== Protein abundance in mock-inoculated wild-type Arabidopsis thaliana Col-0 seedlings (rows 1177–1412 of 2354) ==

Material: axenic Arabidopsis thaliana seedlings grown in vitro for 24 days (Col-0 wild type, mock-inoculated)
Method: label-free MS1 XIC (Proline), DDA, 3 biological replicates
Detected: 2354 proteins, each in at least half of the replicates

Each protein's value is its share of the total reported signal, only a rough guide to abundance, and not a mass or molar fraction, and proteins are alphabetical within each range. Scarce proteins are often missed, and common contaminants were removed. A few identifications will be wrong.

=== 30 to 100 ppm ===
4CLL7 (4-coumarate--CoA ligase-like 7) [Q9M0X9]; AAE15 (Long-chain-fatty-acid--[acyl-carrier-protein] ligase AEE15, chloroplastic) [Q8W471]; AATP1 (ADP,ATP carrier protein 1, chloroplastic) [Q39002]; AATP2 (ADP,ATP carrier protein 2, chloroplastic) [P92935]; ABCE2 (ABC transporter E family member 2) [Q8LPJ4]; ABCI6 (ABC transporter I family member 6, chloroplastic) [Q9CAF5]; ACLA-1 (ATP-citrate synthase alpha chain protein 1) [Q9SGY2]; ACP4 (Acyl carrier protein 4, chloroplastic) [Q9SW21]; ACR12 (ACT domain-containing protein ACR12) [Q9LZ23]; ACX3 (Acyl-coenzyme A oxidase 3, peroxisomal) [P0CZ23]; ACX4 (Acyl-coenzyme A oxidase 4, peroxisomal) [Q96329]; ADF2 (Actin-depolymerizing factor 2) [Q39251]; AGAL1 (Alpha-galactosidase 1) [Q9FT97]; AGP31 (Non-classical arabinogalactan protein 31) [Q9FZA2]; AIM1 (Peroxisomal fatty acid beta-oxidation multifunctional protein AIM1) [Q9ZPI6]; AKHSDH1 (Bifunctional aspartokinase/homoserine dehydrogenase 1, chloroplastic) [Q9SA18]; AKR4C10 (Aldo-keto reductase family 4 member C10) [Q84TF0]; ALDH10A9 (Aminoaldehyde dehydrogenase ALDH10A9, peroxisomal) [Q9STS1]; ALDH12A1 (Delta-1-pyrroline-5-carboxylate dehydrogenase 12A1, mitochondrial) [Q8VZC3]; AMC4 (Metacaspase-4) [O64517]; AMI1 (Amidase 1) [Q9FR37]; ANN2 (Annexin D2) [Q9XEE2]; APP1 (Aminopeptidase P1) [F4JQH3].
At1g01080 (RNA-binding (RRM/RBD/RNP motifs) family protein) [AT1G01080]; At1g01800 (NAD(P)-binding Rossmann-fold superfamily protein) [AT1G01800]; At1g06760 (Histone H1.1) [P26568]; At1g12010 (1-aminocyclopropane-1-carboxylate oxidase 3) [O65378]; At1g14345 (NAD(P)-linked oxidoreductase superfamily protein) [AT1G14345]; At1g15730 (Cobalamin biosynthesis CobW-like protein) [AT1G15730]; At1g22410 (Class-II DAHP synthetase family protein) [AT1G22410]; At1g27090 (glycine-rich protein) [AT1G27090]; At1g30630 (Coatomer subunit epsilon-1) [Q9SA78]; At1g49750 (Leucine-rich repeat (LRR) family protein) [AT1G49750]; At1g52360 (Coatomer subunit beta'-2) [Q9C827]; At1g62020 (Coatomer subunit alpha-1) [Q94A40]; At1g72550 (Phenylalanine--tRNA ligase beta subunit, cytoplasmic) [Q9SGE9]; At1g73230 (Nascent polypeptide-associated complex subunit beta) [Q9CAT7]; At2g20360 (NADH dehydrogenase [ubiquinone] 1 alpha subcomplex subunit 9, mitochondrial) [Q9SK66]; At2g21250 (NAD(P)-linked oxidoreductase superfamily protein) [AT2G21250]; At2g21530 (SMAD/FHA domain-containing protein) [AT2G21530]; At2g21870 (Probable ATP synthase 24 kDa subunit, mitochondrial) [Q9SJ12]; At2g35010 (Thioredoxin O1, mitochondrial) [O64764]; At2g35040 (AICARFT/IMPCHase bienzyme family protein) [AT2G35040]; At2g39080 (NAD(P)-binding Rossmann-fold superfamily protein) [AT2G39080]; At2g43610 (Endochitinase At2g43610) [O22842]; At2g44050 (6,7-dimethyl-8-ribityllumazine synthase, chloroplastic) [O80575].
At3g02770 (Putative 4-hydroxy-4-methyl-2-oxoglutarate aldolase 1) [Q9M8R9]; At3g04600 (Tryptophan--tRNA ligase, cytoplasmic) [Q9SR15]; At3g07470 (Protein of unknown function, DUF538) [AT3G07470]; At3g08943 (ARM repeat superfamily protein) [AT3G08943]; At3g11400 (eukaryotic translation initiation factor 3G1) [AT3G11400]; At3g12345 (unknown protein) [AT3G12345]; At3g13860 (Chaperonin CPN60-like 2, mitochondrial) [Q93ZM7]; At3g26720 (Alpha-mannosidase At3g26720) [P94078]; At3g47000 (Glycosyl hydrolase family protein) [AT3G47000]; At3g47070 (LOCATED IN: thylakoid, chloroplast thylakoid membrane, chloroplast, chloroplast envelope) [AT3G47070]; At3g53180 (glutamate-ammonia ligases) [AT3G53180]; At4g02580 (NADH dehydrogenase [ubiquinone] flavoprotein 2, mitochondrial) [O22769]; At4g10320 (Isoleucine--tRNA ligase, cytoplasmic) [F4JLM5]; At4g17830 (Acetylornithine deacetylase) [Q9C5C4]; At4g25900 (Galactose mutarotase-like superfamily protein) [AT4G25900]; At4g27585 (SPFH/Band 7/PHB domain-containing membrane-associated protein family) [AT4G27585]; At4g27700 (Rhodanese-like domain-containing protein 14, chloroplastic) [Q94A65]; At4g33760 (Aspartate--tRNA ligase, chloroplastic/mitochondrial) [F4JJT9]; At4g36195 (Serine carboxypeptidase S28 family protein) [AT4G36195]; At4g39970 (Haloacid dehalogenase-like hydrolase domain-containing protein At4g39970) [Q680K2]; At5g05010 (Coatomer subunit delta) [Q93Y22]; At5g08530 (NADH dehydrogenase [ubiquinone] flavoprotein 1, mitochondrial) [Q9FNN5]; At5g08650 (Translation factor GUF1 homolog, chloroplastic) [Q9FNM5].
At5g13980 (Probable alpha-mannosidase At5g13980) [Q8LPJ3]; At5g17530 (phosphoglucosamine mutase family protein) [AT5G17530]; At5g19370 (Rhodanese-like/PpiC domain-containing protein 12, chloroplastic) [Q93WI0]; At5g24690 (Protein of unknown function (DUF3411)) [AT5G24690]; At5g35170 (Adenylate kinase 5, chloroplastic) [Q8VYL1]; At5g46580 (Pentatricopeptide repeat-containing protein At5g46580, chloroplastic) [Q9LS25]; At5g48480 (Uncharacterized protein At5g48480) [Q9LV66]; At5g64460 (Phosphoglycerate mutase-like protein 1) [Q9FGF0]; ATHX (Thioredoxin X, chloroplastic) [Q8LD49]; ATX1 (Copper transport protein ATX1) [Q94BT9]; BAM2 (Beta-amylase 2, chloroplastic) [O65258]; BAM3 (Beta-amylase 3, chloroplastic) [O23553]; BG2 (Glucan endo-1,3-beta-glucosidase, acidic isoform) [P33157]; BTF3 (Basic transcription factor 3) [Q9SMW7]; CAD7 (Cinnamyl alcohol dehydrogenase 7) [Q02971]; CAP1 (Cyclase-associated protein 1) [O65902]; CBR2 (NADH-cytochrome b5 reductase-like protein) [P83291]; CCT2 (T-complex protein 1 subunit beta) [Q940P8]; CEQORH (Chloroplast envelope quinone oxidoreductase homolog) [Q9SV68]; CHI3 (Probable chalcone--flavanone isomerase 3) [Q8VZW3]; CHL (Chloroplastic lipocalin) [Q9STS7]; clpP1 (Chloroplastic ATP-dependent Clp protease proteolytic subunit 1) [P56772]; COPT5 (Copper transporter 5) [Q93VM8].
CPFTSY (Cell division protein FtsY homolog, chloroplastic) [O80842]; CPK3 (Calcium-dependent protein kinase 3) [Q42479]; CRR6 (Protein CHLORORESPIRATORY REDUCTION 6, chloroplastic) [O82258]; CRRSP38 (Cysteine-rich repeat secretory protein 38) [Q9LRJ9]; CSY2 (Citrate synthase 2, peroxisomal) [Q9LXS6]; CSY3 (Citrate synthase 3, peroxisomal) [Q9SJH7]; CYN (Cyanate hydratase) [O22683]; CYP20-1 (Peptidyl-prolyl cis-trans isomerase CYP20-1) [Q9SP02]; CYP37 (Peptidyl-prolyl cis-trans isomerase CYP37, chloroplastic) [P82869]; CYS4 (Cysteine proteinase inhibitor 4) [Q84WT8]; CYT1 (Mannose-1-phosphate guanylyltransferase 1) [O22287]; DAPB1 (4-hydroxy-tetrahydrodipicolinate reductase 1, chloroplastic) [O80574]; DEGP8 (Protease Do-like 8, chloroplastic) [Q9LU10]; DHDPS2 (4-hydroxy-tetrahydrodipicolinate synthase 2, chloroplastic) [Q9FVC8]; DJ1B (Protein DJ-1 homolog B) [Q9MAH3]; DJ1E (DJ-1 protein homolog E) [Q9ZV19]; DJA6 (Chaperone protein dnaJ A6, chloroplastic) [Q9SJZ7]; DVR (Divinyl chlorophyllide a 8-vinyl-reductase, chloroplastic) [Q1H537]; EDD1 (Glycine--tRNA ligase, chloroplastic/mitochondrial 2) [Q8L785]; EGY2 (Probable zinc metalloprotease EGY2, chloroplastic) [Q9FFK3]; EIF2B (Eukaryotic translation initiation factor 2 subunit beta) [Q41969]; EMB2768 (Tyrosine--tRNA ligase, chloroplastic/mitochondrial) [Q9M876]; ENO1 (Enolase 1, chloroplastic) [Q9C9C4].
ERF1-3 (Eukaryotic peptide chain release factor subunit 1-3) [P35614]; EXL2 (Protein EXORDIUM-like 2) [Q9FE06]; FAH (Fumarylacetoacetase) [Q8RW90]; FLA13 (Fasciclin-like arabinogalactan protein 13) [Q9FFH6]; FLAP1 (FLUCTUATING-LIGHT-ACCLIMATION protein 1, chloroplastic) [Q8RWI0]; FTSH4 (ATP-dependent zinc metalloprotease FTSH 4, mitochondrial) [O80983]; FTSZ1 (Cell division protein FtsZ homolog 1, chloroplastic) [Q42545]; FTSZ2-2 (Cell division protein FtsZ homolog 2-2, chloroplastic) [Q9LXJ0]; G6PD1 (Glucose-6-phosphate 1-dehydrogenase 1, chloroplastic) [Q43727]; GAL1 (Galactokinase) [Q9SEE5]; GAMMACAL1 (Gamma carbonic anhydrase-like 1, mitochondrial) [Q9FMV1]; GATA (Glutamyl-tRNA(Gln) amidotransferase subunit A, chloroplastic/mitochondrial) [Q9LI77]; GC1 (Epimerase family protein SDR39U1 homolog, chloroplastic) [Q9SJU9]; GDI2 (Guanosine nucleotide diphosphate dissociation inhibitor 2) [O24653]; GDPDL3 (Glycerophosphodiester phosphodiesterase GDPDL3) [Q9SZ11]; GRXS16 (Bifunctional monothiol glutaredoxin-S16, chloroplastic) [Q8H7F6]; GWD3 (Phosphoglucan, water dikinase, chloroplastic) [Q6ZY51]; HCF101 (Fe-S cluster assembly factor HCF101, chloroplastic) [Q6STH5]; HHL1 (Protein HHL1, chloroplastic) [Q8LDL0]; HINT1 (Adenylylsulfatase HINT1) [Q8GUN2]; HIR1 (Hypersensitive-induced response protein 1) [Q9FM19]; HPR2 (Glyoxylate/hydroxypyruvate reductase A HPR2) [Q9CA90]; HS1 (Stress-response A/B barrel domain-containing protein HS1) [Q9LUV2].
HXK2 (Hexokinase-2) [P93834]; IDH2 (Isocitrate dehydrogenase [NAD] regulatory subunit 2, mitochondrial) [P93032]; IGPS (Indole-3-glycerol phosphate synthase, chloroplastic) [P49572]; IMPA1 (Importin subunit alpha-1) [Q96321]; ISS1 (Aromatic aminotransferase ISS1) [Q9C969]; IVD (Isovaleryl-CoA dehydrogenase, mitochondrial) [Q9SWG0]; KAB1 (Probable voltage-gated potassium channel subunit beta) [O23016]; KAS2 (3-oxoacyl-[acyl-carrier-protein] synthase II, chloroplastic) [Q9C9P4]; KPNB1 (Importin subunit beta-1) [Q9FJD4]; KTI5 (Kunitz trypsin inhibitor 5) [Q9LMU2]; LACS6 (Long chain acyl-CoA synthetase 6, peroxisomal) [Q8LPS1]; LIL3.1 (Light-harvesting complex-like protein 3 isotype 1, chloroplastic) [Q9SYX1]; MAP1B (Methionine aminopeptidase 1B, chloroplastic) [Q9FV52]; MES2 (Methylesterase 2) [O80476]; MFP2 (Peroxisomal fatty acid beta-oxidation multifunctional protein MFP2) [Q9ZPI5]; NAD-ME1 (NAD-dependent malic enzyme 1, mitochondrial) [Q9SIU0]; NAD7 (NADH dehydrogenase [ubiquinone] iron-sulfur protein 2) [P93306]; NAGK (Acetylglutamate kinase, chloroplastic) [Q9SCL7]; NAI2 (TSA1-like protein) [Q9LSB4]; NCL (Sodium/calcium exchanger NCL) [Q8L636]; ndhN (NAD(P)H-quinone oxidoreductase subunit N, chloroplastic) [Q9LVM2]; NFS2 (Cysteine desulfurase 1, chloroplastic) [Q93WX6]; NIT4 (Bifunctional nitrilase/nitrile hydratase NIT4) [P46011].
NMT1 (Glycylpeptide N-tetradecanoyltransferase 1) [Q9LTR9]; NMT2 (Phosphoethanolamine N-methyltransferase 2) [Q944H0]; NUCL1 (Nucleolin 1) [Q9FVQ1]; OHP2 (Light-harvesting complex-like protein OHP2, chloroplastic) [Q9FEC1]; OST1B (Dolichyl-diphosphooligosaccharide--protein glycosyltransferase subunit 1B) [Q9ZUA0]; OTC (Ornithine transcarbamylase, chloroplastic) [O50039]; OVA4 (Tryptophan--tRNA ligase, chloroplastic/mitochondrial) [Q8RXE9]; OXP1 (5-oxoprolinase 1) [Q9FIZ7]; PAB (Protein IN CHLOROPLAST ATPASE BIOGENESIS, chloroplastic) [Q94JY0]; PAP10 (Probable plastid-lipid-associated protein 10, chloroplastic) [Q8W4F1]; PAP12 (Probable plastid-lipid-associated protein 12, chloroplastic) [Q8LAP6]; PAP9 (Probable plastid-lipid-associated protein 9, chloroplastic) [Q9M2P7]; PAT1 (Anthranilate phosphoribosyltransferase, chloroplastic) [Q02166]; PBE1 (Proteasome subunit beta type-5-A) [O23717]; PCS1 (Glutathione gamma-glutamylcysteinyltransferase 1) [Q9S7Z3]; PDC2 (Pyruvate decarboxylase 2) [Q9FFT4]; PDF1B (Peptide deformylase 1B, chloroplastic/mitochondrial) [Q9FUZ2]; PDS (15-cis-phytoene desaturase, chloroplastic/chromoplastic) [Q07356]; PER23 (Peroxidase 23) [O80912]; PER33 (Peroxidase 33) [P24101]; PFP-BETA1 (Pyrophosphate--fructose 6-phosphate 1-phosphotransferase subunit beta 1) [Q8W4M5]; PHB6 (Prohibitin-6, mitochondrial) [Q9SIL6]; PIP2-7 (Aquaporin PIP2-7) [P93004].
PORB (Protochlorophyllide reductase B, chloroplastic) [P21218]; PP2AA2 (Serine/threonine-protein phosphatase 2A 65 kDa regulatory subunit A beta isoform) [Q38950]; PP2AA3 (Serine/threonine-protein phosphatase 2A 65 kDa regulatory subunit A gamma isoform) [Q38951]; PPA1 (Soluble inorganic pyrophosphatase 1) [Q93V56]; PPC3-1.2 (Probable protein phosphatase 2C 20) [Q9SIU8]; PPD4 (PsbP domain-containing protein 4, chloroplastic) [O49292]; PSA3 (Photosystem I assembly factor PSA3, chloroplastic) [Q9M3C6]; PYD1 (Dihydropyrimidine dehydrogenase (NADP(+)), chloroplastic) [Q9LVI9]; RABA5A (Ras-related protein RABA5a) [Q9FGK5]; RABB1B (Ras-related protein RABB1b) [Q38922]; RABB1C (Ras-related protein RABB1c) [P92963]; RABC1 (Ras-related protein RABC1) [O23657]; RANBP1A (Ran-binding protein 1 homolog a) [Q9LMK7]; RANBP1C (Ran-binding protein 1 homolog c) [P92985]; RBP45B (Polyadenylate-binding protein RBP45B) [Q9SAB3]; RFNR1 (Ferredoxin--NADP reductase, root isozyme 1, chloroplastic) [Q9M0V6]; RFS2 (Probable galactinol--sucrose galactosyltransferase 2) [Q94A08]; RPL13 (Large ribosomal subunit protein uL13c) [Q9SYL9]; RPL28 (Large ribosomal subunit protein bL28c) [O22795]; RPL31A (Large ribosomal subunit protein eL31z) [Q9SLL7]; RPL38A (Large ribosomal subunit protein eL38z/eL38y) [O22860]; RPN8A (26S proteasome non-ATPase regulatory subunit 7 homolog A) [O24412]; RPP2A (Large ribosomal subunit protein P2z) [P51407].
RPP3B (Large ribosomal subunit protein P3y) [Q9LVC9]; RTNLB1 (Reticulon-like protein B1) [Q9SUR3]; SCY1 (Preprotein translocase subunit SCY1, chloroplastic) [Q38885]; SDH6 (Succinate dehydrogenase subunit 6, mitochondrial) [Q941A6]; SOX (Sulfite oxidase) [Q9S850]; SPP (Stromal processing peptidase, chloroplastic) [Q9FIH8]; SPS1 (Sucrose-phosphate synthase 1) [Q94BT0]; SS1 (Starch synthase 1, chloroplastic/amyloplastic) [Q9FNF2]; SSU3 (3-isopropylmalate dehydratase small subunit 3) [Q9LYT7]; SYT1 (Synaptotagmin-1) [Q9SKR2]; TAT (Tyrosine aminotransferase) [Q9LVY1]; TIC22 (Protein TIC 22, chloroplastic) [Q9SZB2]; TIF3I1 (Eukaryotic translation initiation factor 3 subunit I) [Q38884]; TIL (Temperature-induced lipocalin-1) [Q9FGT8]; TIP1-2 (Aquaporin TIP1-2) [Q41963]; TPL (Protein TOPLESS) [Q94AI7]; TPS7 (Probable alpha,alpha-trehalose-phosphate synthase [UDP-forming] 7) [Q9LMI0]; UBC36 (Ubiquitin-conjugating enzyme E2 36) [Q9FZ48]; UGT73B5 (UDP-glycosyltransferase 73B5) [Q9ZQG4]; UGT89C1 (Flavonol 7-O-rhamnosyltransferase) [Q9LNE6]; VDAC4 (Mitochondrial outer membrane protein porin 4) [Q9FKM2]; VDE1 (Violaxanthin de-epoxidase, chloroplastic) [Q39249]; VHA-d1 (V-type proton ATPase subunit d1) [Q9LJI5].
VHA-d2 (V-type proton ATPase subunit d2) [Q9LHA4]; VHA-F (V-type proton ATPase subunit F) [Q9ZQX4]; VLN3 (Villin-3) [O81645]; WHY1 (Single-stranded DNA-binding protein WHY1, chloroplastic) [Q9M9S3]; WHY3 (Single-stranded DNA-binding protein WHY3, chloroplastic) [Q66GR6]; ycf4 (Photosystem I assembly protein Ycf4) [P56788].